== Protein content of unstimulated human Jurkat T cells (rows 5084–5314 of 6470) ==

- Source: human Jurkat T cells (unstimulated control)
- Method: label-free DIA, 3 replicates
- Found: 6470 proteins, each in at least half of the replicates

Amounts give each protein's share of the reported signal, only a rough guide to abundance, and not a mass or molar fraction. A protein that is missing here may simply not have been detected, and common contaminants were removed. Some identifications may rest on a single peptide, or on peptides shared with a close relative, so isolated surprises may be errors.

E3 SUMO-protein ligase ZNF451 (ZNF451): 9.4 ppm; ADP-ribosylation factor-like protein 15 (ARL15): 9.4 ppm; Small ribosomal subunit protein uS12m (MRPS12): 9.4 ppm; Protein transport protein Sec24A (SEC24A): 9.4 ppm; NADH dehydrogenase [ubiquinone] 1 beta subcomplex subunit 7 (NDUFB7): 9.3 ppm; KAT8 regulatory NSL complex subunit 2 (KANSL2): 9.3 ppm; E3 ubiquitin-protein ligase RNF167 (RNF167): 9.3 ppm; Ubiquitin carboxyl-terminal hydrolase 1 (USP1): 9.3 ppm; Exocyst complex component 6 (EXOC6/EXOC6B): 9.3 ppm; DNA repair protein RAD51 homolog 1 (RAD51): 9.3 ppm; Exocyst complex component 6B (EXOC6B): 9.3 ppm; Transient receptor potential cation channel subfamily V member 2 (TRPV2): 9.3 ppm; Adenosine deaminase 2 (ADA2): 9.3 ppm; Peregrin (BRPF1): 9.3 ppm; General transcription and DNA repair factor IIH helicase/translocase subunit XPB (ERCC3): 9.3 ppm; Zinc finger protein 687 (ZNF687): 9.3 ppm; Seipin (BSCL2): 9.3 ppm.
4-aminobutyrate aminotransferase, mitochondrial (ABAT): 9.3 ppm; Aryl hydrocarbon receptor nuclear translocator (ARNT): 9.3 ppm; Anaphase-promoting complex subunit 5 (ANAPC5): 9.2 ppm; HEAT repeat-containing protein 5B (HEATR5B): 9.2 ppm; Armadillo-like helical domain-containing protein 3 (ARMH3): 9.2 ppm; Putative RNA polymerase II subunit B1 CTD phosphatase RPAP2 (RPAP2): 9.2 ppm; Zinc finger protein 668 (ZNF668): 9.2 ppm; Arginine-hydroxylase NDUFAF5, mitochondrial (NDUFAF5): 9.2 ppm; Serine/threonine-protein phosphatase 6 regulatory ankyrin repeat subunit B (ANKRD44): 9.2 ppm; Pleckstrin homology domain-containing family F member 2 (PLEKHF2): 9.2 ppm; Sentrin-specific protease 7 (SENP7): 9.2 ppm; Uracil phosphoribosyltransferase homolog (UPRT): 9.2 ppm; Zinc finger protein 787 (ZNF787): 9.2 ppm; BRCA1-associated RING domain protein 1 (BARD1): 9.2 ppm; RalA-binding protein 1 (RALBP1): 9.2 ppm; HLA class I histocompatibility antigen, alpha chain E (HLA-E): 9.2 ppm; Centromere protein U (CENPU): 9.2 ppm.
Protein FAM76A (FAM76A): 9.1 ppm; Peroxisomal trans-2-enoyl-CoA reductase (PECR): 9.1 ppm; RING-box protein 2 (RNF7): 9.1 ppm; ADP-ribosylation factor-related protein 1 (ARFRP1): 9.1 ppm; Protein lin-9 homolog (LIN9): 9.1 ppm; Elongator complex protein 4 (ELP4): 9.1 ppm; Forkhead box protein J3 (FOXJ3): 9.1 ppm; Protein Mis18-beta (OIP5): 9.1 ppm; Inositol polyphosphate 5-phosphatase K (INPP5K): 9.1 ppm; Ubinuclein-1 (UBN1): 9.1 ppm; Consortin (CNST): 9.1 ppm; tRNA pseudouridine(38/39) synthase (PUS3): 9.1 ppm; Integrator complex subunit 14 (INTS14): 9.1 ppm; Ral GTPase-activating protein subunit alpha-1 (RALGAPA1): 9.1 ppm; Kinesin-like protein KIF13B (KIF13B): 9 ppm; LisH domain-containing protein ARMC9 (ARMC9): 9 ppm; AN1-type zinc finger protein 5 (ZFAND5): 9 ppm.
Transcription factor 20 (TCF20): 9 ppm; Cyclin-dependent kinase 2-interacting protein (CINP): 9 ppm; Meiosis regulator and mRNA stability factor 1 (MARF1): 9 ppm; Cell division cycle-associated protein 7 (CDCA7): 9 ppm; Claspin (CLSPN): 9 ppm; Trimethylguanosine synthase (TGS1): 9 ppm; Dynamin-binding protein (DNMBP): 9 ppm; Ribosome quality control complex subunit TCF25 (TCF25): 9 ppm; Lysine-specific demethylase 5A (KDM5A): 9 ppm; Protein FAM217A (FAM217A): 9 ppm; Large ribosomal subunit protein uL30m (MRPL30): 9 ppm; NADH-ubiquinone oxidoreductase chain 2 (MT-ND2): 9 ppm; Actin-related protein 5 (ACTR5): 9 ppm; Tyrosine-protein kinase JAK1 (JAK1): 8.9 ppm; Heat shock factor protein 2 (HSF2): 8.9 ppm; Galectin-8 (LGALS8): 8.9 ppm; Tyrosine-protein phosphatase non-receptor type 9 (PTPN9): 8.9 ppm.
NF-kappa-B inhibitor epsilon (NFKBIE): 8.9 ppm; Protein phosphatase Slingshot homolog 2 (SSH2): 8.9 ppm; Pentatricopeptide repeat-containing protein 1, mitochondrial (PTCD1): 8.9 ppm; GDH/6PGL endoplasmic bifunctional protein (H6PD): 8.9 ppm; Neogenin (NEO1): 8.9 ppm; Zinc finger protein DPF3 (DPF3): 8.9 ppm; Probable ATP-dependent RNA helicase DDX59 (DDX59): 8.9 ppm; Sarcolemmal membrane-associated protein (SLMAP): 8.9 ppm; Protein phosphatase 1L (PPM1L): 8.9 ppm; Carbohydrate deacetylase (YDJC): 8.9 ppm, seen in 2 of 3; Lysine-specific demethylase 4B (KDM4B): 8.9 ppm; GPI-anchor transamidase (PIGK): 8.9 ppm; AT-rich interactive domain-containing protein 4B (ARID4B): 8.9 ppm; Zinc finger and BTB domain-containing protein 11 (ZBTB11): 8.9 ppm; Zinc finger protein 512 (ZNF512): 8.9 ppm; Calcium uptake protein 1, mitochondrial (MICU1): 8.8 ppm; AN1-type zinc finger protein 3 (ZFAND3): 8.8 ppm.
Iron-sulfur cluster transfer protein NUBPL (NUBPL): 8.8 ppm; Transcription factor AP-4 (TFAP4): 8.8 ppm; Histone H1.3 (H1-3): 8.8 ppm; Zinc finger protein 316 (ZNF316): 8.8 ppm; Serine/threonine-protein kinase 11-interacting protein (STK11IP): 8.8 ppm; TATA element modulatory factor (TMF1): 8.8 ppm; Mid1-interacting protein 1 (MID1IP1): 8.8 ppm; Cysteine-rich protein 2-binding protein (KAT14): 8.8 ppm; ATPase family AAA domain-containing protein 2B (ATAD2B): 8.7 ppm; Ankyrin repeat domain-containing protein 16 (ANKRD16): 8.7 ppm; Sterile alpha motif domain-containing protein 1 (SAMD1): 8.7 ppm; tRNA (guanine-N(7)-)-methyltransferase non-catalytic subunit WDR4 (WDR4): 8.7 ppm; 2-methoxy-6-polyprenyl-1,4-benzoquinol methylase, mitochondrial (COQ5): 8.7 ppm; Caspase activity and apoptosis inhibitor 1 (CAAP1): 8.7 ppm; Spermatogenesis-associated protein 2 (SPATA2): 8.7 ppm; RNA-binding protein 45 (RBM45): 8.7 ppm; Protein SPT2 homolog (SPTY2D1): 8.7 ppm.
Vacuolar protein sorting-associated protein 37B (VPS37B): 8.7 ppm; Disco-interacting protein 2 homolog B (DIP2B): 8.7 ppm; Merlin (NF2): 8.7 ppm; Protein phosphatase 1 regulatory subunit 35 (PPP1R35): 8.7 ppm; Peroxisomal carnitine O-octanoyltransferase (CROT): 8.7 ppm; RANBP2-like and GRIP domain-containing protein 1 (RGPD1/RGPD2): 8.7 ppm; F-BAR domain only protein 1 (FCHO1): 8.7 ppm; CCAAT/enhancer-binding protein beta (CEBPB): 8.7 ppm; Glutamate-rich protein 5 (ERICH5): 8.7 ppm; Inhibitor of Bruton tyrosine kinase (IBTK): 8.7 ppm; Nucleic acid dioxygenase ALKBH1 (ALKBH1): 8.7 ppm; Maternal embryonic leucine zipper kinase (MELK): 8.7 ppm; Zinc finger C3H1 domain-containing protein (ZFC3H1): 8.7 ppm; Carbonyl reductase [NADPH] 3 (CBR3): 8.7 ppm; Transcription factor SPT20 homolog (SUPT20H): 8.7 ppm; Large ribosomal subunit protein mL63 (MRPL57): 8.7 ppm; PAX-interacting protein 1 (PAXIP1): 8.7 ppm.
Deoxynucleotidyltransferase terminal-interacting protein 1 (DNTTIP1): 8.7 ppm; DNA repair endonuclease XPF (ERCC4): 8.7 ppm; Trafficking protein particle complex subunit 13 (TRAPPC13): 8.6 ppm; Presenilin-associated rhomboid-like protein, mitochondrial (PARL): 8.6 ppm; Monocarboxylate transporter 2 (SLC16A7): 8.6 ppm; N-alpha-acetyltransferase 40 (NAA40): 8.6 ppm; Transcription factor E2F3 (E2F3): 8.6 ppm; VPS35 endosomal protein-sorting factor-like (VPS35L): 8.6 ppm; Chloride channel CLIC-like protein 1 (CLCC1): 8.6 ppm; E3 ubiquitin-protein ligase UBR1 (UBR1): 8.6 ppm; Granzyme M (GZMM): 8.6 ppm; Protein arginine N-methyltransferase 9 (PRMT9): 8.6 ppm; Tetratricopeptide repeat protein 33 (TTC33): 8.6 ppm; RAC-beta serine/threonine-protein kinase (AKT2): 8.6 ppm; Adhesion G protein-coupled receptor E5 (ADGRE5): 8.6 ppm; BAG family molecular chaperone regulator 1 (BAG1): 8.6 ppm; RNA binding protein fox-1 homolog 3 (RBFOX3/RBFOX2/RBFOX1): 8.6 ppm.
Signal peptide peptidase-like 2A (SPPL2A): 8.6 ppm; Headcase protein homolog (HECA): 8.6 ppm; Protein FAM118A (FAM118A): 8.6 ppm; Secretion-regulating guanine nucleotide exchange factor (SERGEF): 8.6 ppm; RanBP2-like and GRIP domain-containing protein 4 (RGPD4): 8.5 ppm; Sodium/myo-inositol cotransporter (SLC5A3): 8.5 ppm; Zinc finger protein 740 (ZNF740): 8.5 ppm; Paralemmin-1 (PALM): 8.5 ppm; WD repeat-containing protein 37 (WDR37): 8.5 ppm; Ras GTPase-activating protein 1 (RASA1): 8.5 ppm, seen in 2 of 3; Ribonuclease P protein subunit p38 (RPP38): 8.5 ppm; Septin-8 (SEPTIN8): 8.5 ppm; Kelch repeat and BTB domain-containing protein 8 (KBTBD8): 8.5 ppm; Ribonuclease T2 (RNASET2): 8.5 ppm; Peroxisomal acyl-coenzyme A oxidase 3 (ACOX3): 8.5 ppm; Tudor domain-containing protein 7 (TDRD7): 8.5 ppm; Pleckstrin homology domain-containing family A member 7 (PLEKHA7): 8.5 ppm.
Dehydrogenase/reductase SDR family member 11 (DHRS11): 8.5 ppm; Ras-related protein Ral-B (RALB): 8.5 ppm; Cyclin-L1 (CCNL1): 8.5 ppm; Fas apoptotic inhibitory molecule 1 (FAIM): 8.5 ppm; Homeobox-containing protein 1 (HMBOX1): 8.4 ppm, seen in 2 of 3; Mitotic-spindle organizing protein 2A (MZT2A): 8.4 ppm; SOSS complex subunit B1 (NABP2): 8.4 ppm; Prostamide/prostaglandin F synthase (PRXL2B): 8.4 ppm; TNF receptor-associated factor 6 (TRAF6): 8.4 ppm; Nuclear factor 1 C-type (NFIC): 8.4 ppm; Zinc finger protein 217 (ZNF217): 8.4 ppm; P antigen family member 5 (PAGE5): 8.4 ppm; All-trans-retinol 13,14-reductase (RETSAT): 8.4 ppm; Nicotinamide/nicotinic acid mononucleotide adenylyltransferase 1 (NMNAT1): 8.4 ppm; Zinc finger protein with KRAB and SCAN domains 1 (ZKSCAN1): 8.4 ppm; NAD-dependent protein deacylase sirtuin-6 (SIRT6): 8.4 ppm; Methylmalonyl-CoA epimerase, mitochondrial (MCEE): 8.4 ppm.
Coilin (COIL): 8.3 ppm; E3 ubiquitin-protein ligase RBBP6 (RBBP6): 8.3 ppm; Coiled-coil domain-containing protein 90B, mitochondrial (CCDC90B): 8.3 ppm; GRIP and coiled-coil domain-containing protein 2 (GCC2): 8.3 ppm; FAST kinase domain-containing protein 5, mitochondrial (FASTKD5): 8.3 ppm; Plasmanylethanolamine desaturase 1 (PEDS1): 8.3 ppm; Glutathione peroxidase 3 (GPX3): 8.3 ppm; Gamma-tubulin complex component 6 (TUBGCP6): 8.3 ppm; Kinesin-associated protein 3 (KIFAP3): 8.3 ppm; Nucleolar protein 4-like (NOL4L): 8.3 ppm; RecQ-mediated genome instability protein 1 (RMI1): 8.3 ppm; Ras-related protein Rab-6B (RAB6B): 8.3 ppm; Endoplasmic reticulum lectin 1 (ERLEC1): 8.3 ppm; Adaptin ear-binding coat-associated protein 1 (NECAP1): 8.3 ppm, seen in 2 of 3; Reticulon-1 (RTN1): 8.3 ppm, seen in 2 of 3; C-Maf-inducing protein (CMIP): 8.3 ppm; E3 ubiquitin-protein ligase TRIM38 (TRIM38): 8.2 ppm.
Ribosome production factor 1 (RPF1): 8.2 ppm; DNA-directed RNA polymerase II subunit RPB11-a (POLR2J): 8.2 ppm; Peroxisomal ATPase PEX1 (PEX1): 8.2 ppm; F-box/LRR-repeat protein 20 (FBXL20): 8.2 ppm; Ran-binding protein 6 (RANBP6): 8.2 ppm; Na(+)/H(+) exchange regulatory cofactor NHE-RF2 (NHERF2): 8.2 ppm; Dedicator of cytokinesis protein 11 (DOCK11): 8.2 ppm; Retinoic acid receptor RXR-alpha (RXRA): 8.2 ppm; Dual E2 ubiquitin-conjugating enzyme/E3 ubiquitin-protein ligase BIRC6 (BIRC6): 8.2 ppm; Trafficking protein particle complex subunit 10 (TRAPPC10): 8.2 ppm; DENN domain-containing protein 4C (DENND4C): 8.2 ppm; Neurochondrin (NCDN): 8.2 ppm; Sequestosome-1 (SQSTM1): 8.1 ppm; Serine protease FAM111A (FAM111A): 8.1 ppm; Desumoylating isopeptidase 1 (DESI1): 8.1 ppm; Shootin-1 (SHTN1): 8.1 ppm; Macoilin (MACO1): 8.1 ppm.
Thiamine transporter 1 (SLC19A2): 8.1 ppm; Phytanoyl-CoA dioxygenase, peroxisomal (PHYH): 8.1 ppm; Formylglycine-generating enzyme (SUMF1): 8.1 ppm; ATPase family AAA domain-containing protein 5 (ATAD5): 8.1 ppm; RNA ligase 1 (RLIG1): 8.1 ppm; Smoothelin (SMTN): 8.1 ppm; BCL11 transcription factor A (BCL11A): 8.1 ppm; Eukaryotic translation initiation factor 4E transporter (EIF4ENIF1): 8.1 ppm; Spermatogenesis-associated protein 33 (SPATA33): 8.1 ppm, seen in 2 of 3; E3 ubiquitin-protein ligase RNF31 (RNF31): 8.1 ppm; Ras-related protein Rab-33A (RAB33A): 8.1 ppm; GRB2-related adapter protein (GRAP): 8 ppm; Securin (PTTG1): 8 ppm; Palmitoyltransferase ZDHHC5 (ZDHHC5): 8 ppm; DNA repair protein RAD51 homolog 3 (RAD51C): 8 ppm; GPI-anchor transamidase component GPAA1 (GPAA1): 8 ppm; Sorting nexin-8 (SNX8): 8 ppm.
Dehydrodolichyl diphosphate synthase complex subunit DHDDS (DHDDS): 8 ppm; E3 ubiquitin-protein ligase HERC2 (HERC2): 8 ppm; Calcium/calmodulin-dependent protein kinase type 1D (CAMK1D): 8 ppm; Cyclin-dependent kinase 4 inhibitor D (CDKN2D): 8 ppm; Glycerol kinase (GK): 8 ppm; Gamma-interferon-inducible lysosomal thiol reductase (IFI30): 8 ppm; F-box/WD repeat-containing protein 9 (FBXW9): 8 ppm; COMM domain-containing protein 7 (COMMD7): 8 ppm; Induced myeloid leukemia cell differentiation protein Mcl-1 (MCL1): 8 ppm; Ankyrin repeat domain-containing protein 20B (ANKRD20A8P): 8 ppm.